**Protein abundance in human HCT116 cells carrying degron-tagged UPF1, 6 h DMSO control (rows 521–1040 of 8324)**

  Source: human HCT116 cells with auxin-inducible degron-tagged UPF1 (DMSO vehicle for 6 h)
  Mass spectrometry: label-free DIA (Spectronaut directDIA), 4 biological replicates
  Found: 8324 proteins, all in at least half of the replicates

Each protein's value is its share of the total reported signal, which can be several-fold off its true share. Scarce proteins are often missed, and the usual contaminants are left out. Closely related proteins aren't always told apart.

  NAP1L4 — 0.033%
  ZNF207 — 0.033%
  MARCKSL1 — 0.033%
  BCLAF1 — 0.033%
  AHNAK — 0.033%
  COX7C — 0.033%
  IMMT — 0.032%
  DAD1 — 0.032%
  ALDH1A3 — 0.032%
  CYB5R3 — 0.032%
  SAFB2 — 0.032%
  LTA4H — 0.032%
  TOMM40 — 0.032%
  PSMA3 — 0.032%
  UQCRB — 0.032%
  DARS1 — 0.032%
  HSPA8P1 — 0.032%
  F11R — 0.031%
  TNPO1 — 0.031%
  MRPS23 — 0.031%
  ENSG00000234287 — 0.031%
  ATP5MF-PTCD1 — 0.031%
  PEDS1-UBE2V1 — 0.031%
  IPO5 — 0.031%
  SNRNP200 — 0.031%
  HNRNPUL1 — 0.031%
  PPA1 — 0.031%
  SNRPC — 0.031%
  PLIN3 — 0.031%
  RBM39 — 0.031%
  EIF3H — 0.031%
  RANGAP1 — 0.031%
  CSNK2B — 0.03%
  EIF3M — 0.03%
  LAMP1 — 0.03%
  ACP1 — 0.03%
  SEC61A1 — 0.03%
  BUB3 — 0.03%
  CTTN — 0.03%
  COTL1 — 0.03%
  NAT10 — 0.03%
  TOMM22 — 0.03%
  EIF2S3 — 0.03%
  HM13 — 0.03%
  MCM4 — 0.03%
  SF3A1 — 0.03%
  PLS3 — 0.03%
  DEK — 0.03%
  HNRNPUL2-BSCL2 — 0.03%
  MCM7 — 0.029%
  UBE2L3 — 0.029%
  NOP56 — 0.029%
  PHGDH — 0.029%
  FKBP2 — 0.029%
  RBMX — 0.029%
  NUP93 — 0.029%
  COX6C — 0.029%
  RPL35A — 0.029%
  OLA1 — 0.029%
  PSAT1 — 0.029%
  ENSG00000230979 — 0.029%
  PSMD3 — 0.029%
  SF3A3 — 0.029%
  GPRC5A — 0.029%
  RTN4 — 0.029%
  SRRM1 — 0.029%
  MAGOHB — 0.029%
  HSPH1 — 0.029%
  NDUFA9 — 0.028%
  SNRPA — 0.028%
  PSMD1 — 0.028%
  RPL26 — 0.028%
  RBM8A — 0.028%
  EIF3E — 0.028%
  SPCS1 — 0.028%
  SRRT — 0.028%
  MCM5 — 0.028%
  PSMC2 — 0.028%
  PSMC1 — 0.028%
  CHCHD2 — 0.028%
  ANP32B — 0.028%
  IGF2R — 0.028%
  TXNDC17 — 0.028%
  SF3B3 — 0.028%
  HSD17B4 — 0.028%
  DCTPP1 — 0.028%
  MAT2A — 0.028%
  SGTA — 0.028%
  VAPA — 0.027%
  PABPC4 — 0.027%
  EDF1 — 0.027%
  LSM3 — 0.027%
  RARS1 — 0.027%
  SNRPE — 0.027%
  PSMC3 — 0.027%
  BCAP31 — 0.027%
  ERO1A — 0.027%
  ARF4 — 0.027%
  EIF5 — 0.027%
  PSMD2 — 0.027%
  MCM6 — 0.027%
  MSN — 0.027%
  DLST — 0.027%
  NDUFV2 — 0.027%
  YWHAH — 0.027%
  LARS1 — 0.027%
  CAPZB — 0.027%
  CPSF6 — 0.027%
  RRS1 — 0.027%
  CAV1 — 0.027%
  NDUFAB1 — 0.026%
  MANF — 0.026%
  JPT2 — 0.026%
  MYBBP1A — 0.026%
  RPS15 — 0.026%
  LIMA1 — 0.026%
  CHORDC1 — 0.026%
  ATIC — 0.026%
  ETF1 — 0.026%
  DDX18 — 0.026%
  KARS1 — 0.026%
  SRP14 — 0.026%
  COPZ1 — 0.026%
  CYCS — 0.026%
  PRPF19 — 0.026%
  MTDH — 0.026%
  GPD2 — 0.026%
  BZW1 — 0.026%
  ACSL3 — 0.026%
  SEPTIN7 — 0.026%
  DBN1 — 0.026%
  FLNB — 0.026%
  AIMP2 — 0.026%
  SDHB — 0.026%
  HSD17B10 — 0.026%
  PSMD13 — 0.025%
  PSME1 — 0.025%
  APRT — 0.025%
  MAN2C1 — 0.025%
  NOMO3 — 0.025%
  ETHE1 — 0.025%
  GRPEL1 — 0.025%
  USP5 — 0.025%
  DSG2 — 0.025%
  EIF4E — 0.025%
  CTNND1 — 0.025%
  GAR1 — 0.025%
  ELOB — 0.025%
  DLD — 0.025%
  ECI1 — 0.025%
  SLC25A6 — 0.025%
  NARS1 — 0.025%
  SLC9A3R1 — 0.025%
  LAP3 — 0.025%
  AIFM1 — 0.025%
  DDB1 — 0.025%
  PSMD7 — 0.025%
  DLAT — 0.025%
  CYC1 — 0.025%
  SNRPB — 0.025%
  ACADVL — 0.025%
  TARS1 — 0.025%
  RAP1B — 0.025%
  AARS1 — 0.025%
  CAPN1 — 0.025%
  STT3A — 0.025%
  ZYX — 0.025%
  PSME3 — 0.025%
  DNAJB11 — 0.025%
  EIF4G1 — 0.024%
  CAND1 — 0.024%
  CNDP2 — 0.024%
  TPR — 0.024%
  ACLY — 0.024%
  GTPBP4 — 0.024%
  AHSA1 — 0.024%
  GDI2 — 0.024%
  CHD4 — 0.024%
  EIF3I — 0.024%
  TOMM6 — 0.024%
  MGST1 — 0.024%
  HEXB — 0.024%
  MARS1 — 0.024%
  HEATR1 — 0.024%
  CBX1 — 0.024%
  ETFB — 0.024%
  SSR4 — 0.024%
  PHYKPL — 0.024%
  TECR — 0.024%
  ATP1B1 — 0.023%
  ASNS — 0.023%
  HMGB3 — 0.023%
  SCP2 — 0.023%
  HMGN2 — 0.023%
  ARPC4-TTLL3 — 0.023%
  TSN — 0.023%
  GSR — 0.023%
  EPB41L2 — 0.023%
  TUBA8 — 0.023%
  TMEM33 — 0.023%
  GNB2 — 0.023%
  GOT1 — 0.023%
  VCL — 0.023%
  PSMC4 — 0.023%
  NPEPPS — 0.023%
  RPL39P5 — 0.023%
  ETFA — 0.023%
  FXR1 — 0.023%
  KRR1 — 0.023%
  VAT1 — 0.023%
  HDAC2 — 0.023%
  SNRPD1 — 0.023%
  SRPRB — 0.023%
  TRA2B — 0.023%
  RCC2 — 0.022%
  NOL3 — 0.022%
  RRBP1 — 0.022%
  SRSF10 — 0.022%
  CSTF2 — 0.022%
  NAA50 — 0.022%
  RPS29 — 0.022%
  PTMS — 0.022%
  TPX2 — 0.022%
  CSNK2A1 — 0.022%
  PLP2 — 0.022%
  ADRM1 — 0.022%
  STT3B — 0.022%
  TCOF1 — 0.022%
  NUDT21 — 0.022%
  HACD3 — 0.022%
  VARS1 — 0.022%
  ASPH — 0.022%
  SF1 — 0.022%
  LONP1 — 0.022%
  NAA15 — 0.022%
  PFKP — 0.022%
  MTREX — 0.022%
  ERH — 0.022%
  SUMF2 — 0.022%
  MRPS22 — 0.022%
  POLR1G — 0.022%
  EIF4G2 — 0.021%
  GART — 0.021%
  NDUFS3 — 0.021%
  U2SURP — 0.021%
  PSMB1 — 0.021%
  OCIAD1 — 0.021%
  CCAR2 — 0.021%
  EFHD2 — 0.021%
  FH — 0.021%
  SDHA — 0.021%
  ALDH18A1 — 0.021%
  COPB2 — 0.021%
  ENSG00000235912 — 0.021%
  EPHA2 — 0.021%
  UCHL5 — 0.021%
  SCD — 0.021%
  ANXA11 — 0.021%
  ARCN1 — 0.021%
  DDX46 — 0.021%
  DHX15 — 0.021%
  PSMC6 — 0.021%
  RPS24 — 0.021%
  RNH1 — 0.021%
  TOMM20 — 0.021%
  GNB1 — 0.021%
  LYAR — 0.021%
  AIMP1 — 0.021%
  MYL9 — 0.021%
  SORD — 0.021%
  PPID — 0.021%
  NDUFA10 — 0.021%
  CTSD — 0.021%
  PYGB — 0.021%
  RCN1 — 0.02%
  PRPF40A — 0.02%
  NDUFS1 — 0.02%
  HSPA6 — 0.02%
  NDUFV1 — 0.02%
  RPL37A — 0.02%
  GARS1 — 0.02%
  ME2 — 0.02%
  SNRPF — 0.02%
  CNPY2 — 0.02%
  DDX42 — 0.02%
  JUP — 0.02%
  TRMT112 — 0.02%
  SMARCA5 — 0.02%
  UBE2M — 0.02%
  EIF3L — 0.02%
  GET3 — 0.02%
  MRPL45 — 0.02%
  CSTB — 0.02%
  DPM1 — 0.02%
  TOP2A — 0.02%
  PMPCB — 0.02%
  ENSG00000260290 — 0.02%
  SOD2 — 0.02%
  API5 — 0.02%
  FTSJ3 — 0.02%
  ITPRID2 — 0.02%
  USP10 — 0.02%
  BAIAP2 — 0.02%
  SPTAN1 — 0.02%
  NOC2L — 0.02%
  RPA3 — 0.02%
  ESD — 0.02%
  MRPS27 — 0.02%
  NDUFB10 — 0.02%
  PPIH — 0.02%
  KIF5B — 0.02%
  CSDE1 — 0.02%
  RPL7P23 — 0.02%
  PSMA2 — 0.02%
  NOC3L — 0.019%
  FAF2 — 0.019%
  CDK1 — 0.019%
  TSC1 — 0.019%
  IPO7 — 0.019%
  MRTO4 — 0.019%
  SLC25A11 — 0.019%
  UHRF1 — 0.019%
  SNU13 — 0.019%
  SMU1 — 0.019%
  UTP14A — 0.019%
  RAD23A — 0.019%
  DAP3 — 0.019%
  PSIP1 — 0.019%
  SRI — 0.019%
  TMED10 — 0.019%
  ACAT1 — 0.019%
  NDUFA5 — 0.019%
  SNRNP40 — 0.019%
  TOMM70 — 0.019%
  NPC2 — 0.019%
  SLC25A24 — 0.019%
  BRIX1 — 0.019%
  LMAN2 — 0.019%
  HAT1 — 0.019%
  ACO2 — 0.019%
  PSMD12 — 0.019%
  RALY — 0.018%
  PSMD4 — 0.018%
  GLOD4 — 0.018%
  RPS3AP20 — 0.018%
  ACTR2 — 0.018%
  ENSG00000276418 — 0.018%
  PDCD6IP — 0.018%
  GPX1 — 0.018%
  DNAJA3 — 0.018%
  PSMA6 — 0.018%
  AGO2 — 0.018%
  TMED9 — 0.018%
  PSMB2 — 0.018%
  PSMC5 — 0.018%
  AP2B1 — 0.018%
  GLUD1 — 0.018%
  ACADM — 0.018%
  EPRS1 — 0.018%
  MTA3 — 0.018%
  TXNDC12 — 0.018%
  RBM3 — 0.018%
  ACIN1 — 0.018%
  BCCIP — 0.018%
  USP14 — 0.018%
  PPAT — 0.018%
  PPP1CC — 0.018%
  RBM25 — 0.018%
  PCBD1 — 0.018%
  PRKAR1A — 0.018%
  YARS1 — 0.018%
  ENSG00000260914 — 0.018%
  NDUFA2 — 0.018%
  UBTF — 0.018%
  FAT1 — 0.018%
  TFG — 0.018%
  PDHA1 — 0.018%
  USO1 — 0.018%
  PRPF6 — 0.018%
  UBAP2L — 0.018%
  PDCD5 — 0.018%
  PDAP1 — 0.018%
  ERP44 — 0.018%
  NUP98 — 0.018%
  DNAJA2 — 0.018%
  ITGA3 — 0.017%
  HSD17B12 — 0.017%
  ATXN2L — 0.017%
  PTPN1 — 0.017%
  PHF5A — 0.017%
  PDHB — 0.017%
  ACOT9 — 0.017%
  PIAS3 — 0.017%
  MARCKS — 0.017%
  GSN — 0.017%
  PGRMC2 — 0.017%
  DDX1 — 0.017%
  BTF3L4 — 0.017%
  SH3BGRL3 — 0.017%
  EMP3 — 0.017%
  C9JAW5 — 0.017%
  AGPS — 0.017%
  HADHA — 0.017%
  UGGT1 — 0.017%
  WARS1 — 0.017%
  CNN3 — 0.017%
  WDR36 — 0.017%
  ERLIN2 — 0.017%
  SEPTIN9 — 0.017%
  ERLIN1 — 0.017%
  PFDN2 — 0.017%
  BCL2L2-PABPN1 — 0.017%
  ALDH9A1 — 0.017%
  GLRX3 — 0.017%
  IDH1 — 0.017%
  CDC5L — 0.017%
  STAU1 — 0.017%
  CRABP2 — 0.017%
  UQCRH — 0.017%
  DNMT1 — 0.017%
  IMPA1 — 0.017%
  MRPL38 — 0.017%
  UGDH — 0.017%
  XPO1 — 0.017%
  PPM1G — 0.017%
  SRSF5 — 0.017%
  NUDT5 — 0.017%
  SRP68 — 0.017%
  PPP3CA — 0.017%
  NAXE — 0.017%
  AP2A1 — 0.016%
  ESYT1 — 0.016%
  HINT1 — 0.016%
  YARS2 — 0.016%
  EIF5B — 0.016%
  PSMB7 — 0.016%
  TUBA1C — 0.016%
  GTF2I — 0.016%
  POPDC2 — 0.016%
  POLR2A — 0.016%
  FSCN1 — 0.016%
  TMCO1 — 0.016%
  SSR3 — 0.016%
  PPIF — 0.016%
  METAP1 — 0.016%
  USP39 — 0.016%
  TARDBP — 0.016%
  MESD — 0.016%
  FARSA — 0.016%
  NDUFA8 — 0.016%
  DDX6 — 0.016%
  TUBB2A — 0.016%
  SURF4 — 0.016%
  LETM1 — 0.016%
  ANXA7 — 0.016%
  PTGES2 — 0.016%
  SPTBN1 — 0.016%
  MRPL19 — 0.016%
  NDUFS8 — 0.016%
  TJP1 — 0.016%
  GORASP2 — 0.016%
  COPB1 — 0.016%
  CCDC154 — 0.016%
  RRP9 — 0.016%
  GMPS — 0.016%
  RAB14 — 0.016%
  MYO1C — 0.016%
  AK3 — 0.016%
  RCN2 — 0.016%
  PSMD6 — 0.016%
  RTCB — 0.016%
  QARS1 — 0.016%
  GCN1 — 0.016%
  RRP12 — 0.016%
  PNP — 0.016%
  COX20 — 0.016%
  AP2M1 — 0.016%
  ARPC5L — 0.016%
  RFC2 — 0.016%
  SAP18 — 0.016%
  NUP155 — 0.016%
  MYOF — 0.016%
  SNW1 — 0.016%
  MAPRE1 — 0.016%
  MOGS — 0.016%
  IGF2BP2 — 0.015%
  PDLIM7 — 0.015%
  SF3A2 — 0.015%
  LMAN1 — 0.015%
  SELENOF — 0.015%
  ELOC — 0.015%
  G3BP2 — 0.015%
  ADSS2 — 0.015%
  MRPS16 — 0.015%
  PNN — 0.015%
  CDH3 — 0.015%
  HCFC1 — 0.015%
  IARS2 — 0.015%
  SUGT1 — 0.015%
  GFM1 — 0.015%
  EEF1E1 — 0.015%
  MBOAT7 — 0.015%
  PDE12 — 0.015%
  HPRT1 — 0.015%
  CAT — 0.015%
  HARS1 — 0.015%
  NPLOC4 — 0.015%
  SRSF11 — 0.015%
  SQSTM1 — 0.015%
  P4HA1 — 0.015%
  ABCE1 — 0.015%
  TIMM44 — 0.015%
  FKBP3 — 0.015%
  RRP1B — 0.015%
  DDX24 — 0.015%
  MRPL43 — 0.015%
  PSMB3 — 0.015%
  SAP30BP — 0.015%
  TXNL1 — 0.015%
  NUTF2 — 0.015%